Bos taurus UBE2V1 (Ubiquitin-conjugating enzyme E2 variant 1)

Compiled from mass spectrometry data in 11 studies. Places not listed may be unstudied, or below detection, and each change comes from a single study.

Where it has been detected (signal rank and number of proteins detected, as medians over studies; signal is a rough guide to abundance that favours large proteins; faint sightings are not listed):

granulosa cells | no. 300 of 4100 (1 study)
vitreous humor | no. 460 of 1200 (1 study)
blastocyst | no. 650 of 2300 (1 study)
skeletal muscle | no. 460 of 940 (1 study)
endometrial epithelial cells | no. 700 of 1700 (1 study)
MDBK cells | no. 1000 of 3100 (1 study)
liver | no. 490 of 720 (1 study)
MDBK cells (Bos taurus with Caprine alphaherpesvirus 1) | no. 1100 of 3100 (1 study)
sperm | no. 1100 of 2500 (1 study)
milk somatic cells | no. 850 of 1500 (1 study)
kidney | no. 2400 of 5200 (1 study)

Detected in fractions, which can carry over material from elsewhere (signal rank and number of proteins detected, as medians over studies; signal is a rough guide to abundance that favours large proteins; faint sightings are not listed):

lens cortex, insoluble fraction | no. 200 of 800 (1 study)

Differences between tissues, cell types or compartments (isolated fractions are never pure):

outer cortex region 2 vs inner cortex [insoluble fraction of lens cortex fiber cells from bovine lenses]: 1.6-fold lower (n=4)